Felis catus HSPA4 (Heat shock 70 kDa protein 4) [A0ABI7ZTF3]

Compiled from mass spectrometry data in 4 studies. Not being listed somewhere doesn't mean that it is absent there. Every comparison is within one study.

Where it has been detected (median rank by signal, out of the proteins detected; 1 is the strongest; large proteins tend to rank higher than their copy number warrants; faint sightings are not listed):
  renal cortex — no. 79 of 2600 (1 study)
  renal medulla — no. 160 of 2400 (1 study)
  brain — no. 210 of 1300 (1 study)
  oocytes — no. 470 of 3200 (1 study)
  heart — no. 260 of 530 (1 study)